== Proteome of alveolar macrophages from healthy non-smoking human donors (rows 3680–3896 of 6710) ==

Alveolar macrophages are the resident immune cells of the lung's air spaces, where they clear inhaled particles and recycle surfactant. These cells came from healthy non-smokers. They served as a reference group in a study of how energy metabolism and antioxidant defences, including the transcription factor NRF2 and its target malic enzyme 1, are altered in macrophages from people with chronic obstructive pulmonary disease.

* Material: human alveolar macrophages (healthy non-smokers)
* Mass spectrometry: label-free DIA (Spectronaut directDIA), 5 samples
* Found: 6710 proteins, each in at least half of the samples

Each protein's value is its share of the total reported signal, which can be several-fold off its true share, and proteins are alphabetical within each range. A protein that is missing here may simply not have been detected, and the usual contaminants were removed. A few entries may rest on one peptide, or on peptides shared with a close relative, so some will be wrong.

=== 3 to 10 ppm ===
* ABI3 ABI gene family member 3
* ACSS2 Acetyl-coenzyme A synthetase, cytoplasmic
* ACTN3 Alpha-actinin-3
* ADAM9 Disintegrin and metalloproteinase domain-containing protein 9
* ADO 2-aminoethanethiol dioxygenase
* ARIH1 E3 ubiquitin-protein ligase ARIH1
* ARMH3 Armadillo-like helical domain-containing protein 3
* ASH2L Set1/Ash2 histone methyltransferase complex subunit ASH2
* ATG9A Autophagy-related protein 9A
* ATOX1 Copper transport protein ATOX1
* ATP8A1 Phospholipid-transporting ATPase IA
* ATPAF1 ATP synthase mitochondrial F1 complex assembly factor 1
* BECN1 Beclin-1
* BIRC6 Dual E2 ubiquitin-conjugating enzyme/E3 ubiquitin-protein ligase BIRC6
* BMS1 Ribosome biogenesis protein BMS1 homolog
* BOLA2 BolA-like protein 2
* BPIFB2 BPI fold-containing family B member 2
* BRCC3 Lys-63-specific deubiquitinase BRCC36
* BTAF1 TATA-binding protein-associated factor 172
* BTN3A3 Butyrophilin subfamily 3 member A3
* C2 Complement C2
* CAMSAP1 Calmodulin-regulated spectrin-associated protein 1
* CARM1 Histone-arginine methyltransferase CARM1
* CARMIL1 F-actin-uncapping protein LRRC16A
* CD2BP2 CD2 antigen cytoplasmic tail-binding protein 2
* CD300LF CMRF35-like molecule 1
* CD58 Lymphocyte function-associated antigen 3
* CD82 CD82 antigen
* CERS6 Ceramide synthase 6
* CFAP20 Cilia- and flagella-associated protein 20
* CHI3L1 Chitinase-3-like protein 1
* CHORDC1 Cysteine and histidine-rich domain-containing protein 1
* CLEC3B Tetranectin
* CMTM7 CKLF-like MARVEL transmembrane domain-containing protein 7
* CNOT9 CCR4-NOT transcription complex subunit 9
* COL6A1 Collagen alpha-1(VI) chain
* CRK Adapter molecule crk
* CWF19L1 CWF19-like protein 1
* DCK Deoxycytidine kinase
* DCTD Deoxycytidylate deaminase
* DHX16 Pre-mRNA-splicing factor ATP-dependent RNA helicase DHX16
* DIAPH2 Protein diaphanous homolog 2
* DIDO1 Death-inducer obliterator 1
* DLGAP4 Disks large-associated protein 4
* DMBT1 Scavenger receptor cysteine-rich domain-containing protein DMBT1
* DNAJC1 DnaJ homolog subfamily C member 1
* DNAJC9 DnaJ homolog subfamily C member 9
* DTNBP1 Dysbindin
* DYNLT1 Dynein light chain Tctex-type 1
* EIF2B4 Translation initiation factor eIF2B subunit delta
* EMP3 Epithelial membrane protein 3
* ENDOD1 Endonuclease domain-containing 1 protein
* F8A1 40-kDa huntingtin-associated protein
* FAM210A Protein FAM210A
* FCN1 Ficolin-1
* FLVCR2 Choline/ethanolamine transporter FLVCR2
* FMC1 Protein FMC1 homolog
* FYCO1 FYVE and coiled-coil domain-containing protein 1
* FYTTD1 UAP56-interacting factor
* GALNT4 Polypeptide N-acetylgalactosaminyltransferase 4
* GET4 Golgi to ER traffic protein 4 homolog
* GNPTG N-acetylglucosamine-1-phosphotransferase subunit gamma
* GOLGA6C/GOLGA6B/GOLGA6D/… Golgin subfamily A member 6C
* GPAT4 Glycerol-3-phosphate acyltransferase 4
* GPR137B Integral membrane protein GPR137B
* GPR157 G-protein coupled receptor 157
* GSK3A Glycogen synthase kinase-3 alpha
* GTF2B Transcription initiation factor IIB
* HACD2 Very-long-chain (3R)-3-hydroxyacyl-CoA dehydratase 2
* HDAC6 Protein deacetylase HDAC6
* HPS5 BLOC-2 complex member HPS5
* HSP90AB4P Putative heat shock protein HSP 90-beta 4
* IGKV3-15 Immunoglobulin kappa variable 3-15
* IGKV3D-11/IGKV3-11 Immunoglobulin kappa variable 3D-11
* INTS1 Integrator complex subunit 1
* INTS6 Integrator complex subunit 6
* IRS2 Insulin receptor substrate 2
* ITCH E3 ubiquitin-protein ligase Itchy homolog
* ITGA2B Integrin alpha-IIb
* ITPRIP Inositol 1,4,5-trisphosphate receptor-interacting protein
* JPT1 Jupiter microtubule associated homolog 1
* L2HGDH L-2-hydroxyglutarate dehydrogenase, mitochondrial
* LAPTM5 Lysosomal-associated transmembrane protein 5
* LARP4 La-related protein 4
* LAS1L Ribosomal biogenesis protein LAS1L
* LILRB2 Leukocyte immunoglobulin-like receptor subfamily B member 2
* LRRC57 Leucine-rich repeat-containing protein 57
* LRRC8A Volume-regulated anion channel subunit LRRC8A
* LSG1 Large subunit GTPase 1 homolog
* LSM12 Protein LSM12
* LSM14A Protein LSM14 homolog A
* LSM7 U6 snRNA-associated Sm-like protein LSm7
* MAD1L1 Mitotic spindle assembly checkpoint protein MAD1
* MAOA Amine oxidase [flavin-containing] A
* MAPK9 Mitogen-activated protein kinase 9
* MATK Megakaryocyte-associated tyrosine-protein kinase
* MBD2 Methyl-CpG-binding domain protein 2
* MCMBP Mini-chromosome maintenance complex-binding protein
* MCRIP1 Mapk-regulated corepressor-interacting protein 1
* MEAK7 MTOR-associated protein MEAK7
* METAP2 Methionine aminopeptidase 2
* MFAP1 Microfibrillar-associated protein 1
* MICAL3 [F-actin]-monooxygenase MICAL3
* MICOS10 MICOS complex subunit MIC10
* MLPH Melanophilin
* MRM3 rRNA methyltransferase 3, mitochondrial
* MRPL18 Large ribosomal subunit protein uL18m
* MRPL27 Large ribosomal subunit protein bL27m
* MRPL54 Large ribosomal subunit protein mL54
* MRPS12 Small ribosomal subunit protein uS12m
* MT-ND2 NADH-ubiquinone oxidoreductase chain 2
* MYCBP2 E3 ubiquitin-protein ligase MYCBP2
* MYH11 Myosin-11
* MYL1/MYL3 Myosin light chain 1/3, skeletal muscle isoform
* NAA10 N-alpha-acetyltransferase 10
* NAA50 N-alpha-acetyltransferase 50
* NIFK MKI67 FHA domain-interacting nucleolar phosphoprotein
* NOC4L Nucleolar complex protein 4 homolog
* NOL6 Nucleolar protein 6
* NOLC1 Nucleolar and coiled-body phosphoprotein 1
* NRP2 Neuropilin-2
* NT5C3A Cytosolic 5'-nucleotidase 3A
* NUBPL Iron-sulfur cluster transfer protein NUBPL
* NUDT16 U8 snoRNA-decapping enzyme
* NUP35 Nucleoporin NUP35
* NXF1 Nuclear RNA export factor 1
* PAPSS2 Bifunctional 3'-phosphoadenosine 5'-phosphosulfate synthase 2
* PCNP PEST proteolytic signal-containing nuclear protein
* PDCL3 Phosducin-like protein 3
* PDE3B cGMP-inhibited 3',5'-cyclic phosphodiesterase 3B
* PHYKPL 5-phosphohydroxy-L-lysine phospho-lyase
* PIEZO1 Piezo-type mechanosensitive ion channel component 1
* PIK3CG Phosphatidylinositol 4,5-bisphosphate 3-kinase catalytic subunit gamma isoform
* PIN1 Peptidyl-prolyl cis-trans isomerase NIMA-interacting 1
* PLEKHA2 Pleckstrin homology domain-containing family A member 2
* PPME1 Protein phosphatase methylesterase 1
* PROS1 Vitamin K-dependent protein S
* RAB33B Ras-related protein Rab-33B
* RAB5IF GEL complex subunit OPTI
* RAPGEF1 Rap guanine nucleotide exchange factor 1
* RASSF5 Ras association domain-containing protein 5
* RBBP5 Retinoblastoma-binding protein 5
* RBM15 RNA-binding protein 15
* RBM42 RNA-binding protein 42
* RBM7 RNA-binding protein 7
* RBMS1 RNA-binding motif, single-stranded-interacting protein 1
* RBX1 E3 ubiquitin-protein ligase RBX1
* RGS10 Regulator of G-protein signaling 10
* RGS19 Regulator of G-protein signaling 19
* RNF121 E3 ubiquitin ligase RNF121
* RNF40 E3 ubiquitin-protein ligase BRE1B
* RPF2 Ribosome production factor 2 homolog
* RSPH1 Radial spoke head 1 homolog
* RXRA Retinoic acid receptor RXR-alpha
* SCIN Scinderin
* SCO2 Protein SCO2 homolog, mitochondrial
* SCRIB Protein scribble homolog
* SDF4 45 kDa calcium-binding protein
* SERPINA7 Thyroxine-binding globulin
* SFT2D2 Vesicle transport protein SFT2B
* SFXN5 Sideroflexin-5
* SGTA Small glutamine-rich tetratricopeptide repeat-containing protein alpha
* SLC12A6 Solute carrier family 12 member 6
* SLC25A4 ADP/ATP translocase 1
* SLC27A2 Long-chain fatty acid transport protein 2
* SLC38A7 Sodium-coupled neutral amino acid transporter 7
* SLC39A7 Zinc transporter SLC39A7
* SLC66A3 Solute carrier family 66 member 3
* SLC67A1 Solute carrier family 67 member A1
* SLC7A5 Large neutral amino acids transporter small subunit 1
* SLFN5 Schlafen family member 5
* SMAD2 Mothers against decapentaplegic homolog 2
* SMIM20 Small integral membrane protein 20
* SMN1 Survival motor neuron protein
* SMPD2 Sphingomyelin phosphodiesterase 2
* SNX30 Sorting nexin-30
* SPAST Spastin
* SPATA13 Spermatogenesis-associated protein 13
* STAG1 Cohesin subunit SA-1
* SUSD2 Sushi domain-containing protein 2
* SYNE3 Nesprin-3
* TANGO2 Transport and Golgi organization protein 2 homolog
* TATDN1 Deoxyribonuclease TATDN1
* TBCK TBC domain-containing protein kinase-like protein
* TCF25 Ribosome quality control complex subunit TCF25
* TDRD7 Tudor domain-containing protein 7
* TECPR1 Tectonin beta-propeller repeat-containing protein 1
* THOP1 Thimet oligopeptidase
* TMEM147 BOS complex subunit TMEM147
* TMEM68 DGAT1/2-independent enzyme synthesizing storage lipids
* TNPO2 Transportin-2
* TP53I11 Tumor protein p53-inducible protein 11
* TPD52 Tumor protein D52
* TPK1 Thiamine pyrophosphokinase 1
* TRAPPC14 Trafficking protein particle complex subunit 14
* TRIM26 Tripartite motif-containing protein 26
* TRIP10 Cdc42-interacting protein 4
* TRMU Mitochondrial tRNA-specific 2-thiouridylase 1
* TRRAP Transformation/transcription domain-associated protein
* TSC2 Tuberin
* TSPAN15 Tetraspanin-15
* USP30 Ubiquitin carboxyl-terminal hydrolase 30
* UTP14A U3 small nucleolar RNA-associated protein 14 homolog A
* VCPIP1 Deubiquitinating protein VCPIP1
* VMA22 Vacuolar ATPase assembly protein VMA22
* WARS2 Tryptophan--tRNA ligase, mitochondrial
* WASHC2C WASH complex subunit 2C
* WDR46 WD repeat-containing protein 46
* WDR77 Methylosome protein WDR77
* XAB2 Pre-mRNA-splicing factor SYF1
* YIF1A Protein YIF1A
* YIPF4 Protein YIPF4
* YIPF6 Protein YIPF6
* YY1 Transcriptional repressor protein YY1
* ZC3H18 Zinc finger CCCH domain-containing protein 18
* ZEB2 Zinc finger E-box-binding homeobox 2
* ZNF326 DBIRD complex subunit ZNF326